## Solanum lycopersicum Pyruvate kinase (LOC101250010) [A0A3Q7FW96]

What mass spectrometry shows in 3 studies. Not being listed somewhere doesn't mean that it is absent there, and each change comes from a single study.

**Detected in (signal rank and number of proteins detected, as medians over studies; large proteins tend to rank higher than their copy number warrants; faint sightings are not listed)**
- stamen — no. 360 of 2100 (1 study)
- leaf — no. 490 of 2100 (1 study)

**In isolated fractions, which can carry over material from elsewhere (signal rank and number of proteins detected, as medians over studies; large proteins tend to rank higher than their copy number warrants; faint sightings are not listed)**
- phloem exudate — no. 260 of 1900 (1 study)